== Small ribosomal subunit protein uS13 (rpsM) in Bordetella pertussis ==

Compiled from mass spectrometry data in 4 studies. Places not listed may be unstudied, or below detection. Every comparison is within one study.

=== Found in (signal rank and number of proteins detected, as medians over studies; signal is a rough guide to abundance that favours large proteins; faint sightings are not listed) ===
cultured cells; rank 860 of 1500 (3 studies, 740 to 900)

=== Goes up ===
iron-depleted vs iron-replete medium, wild type — Bordetella pertussis Tohama I cultured in Steiner-Scholte medium — quantified only in WT iron-depleted (n=4)

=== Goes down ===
hfq deletion vs wild type, both in iron-depleted medium — Bordetella pertussis Tohama I cultured in Steiner-Scholte medium — quantified only in WT iron-depleted (n=4)
JN1 rplN 5'-UTR mutant vs wild type — Bordetella pertussis Tohama I bacterial cells grown in Stainer-Scholte medium — 2.6-fold (n=3)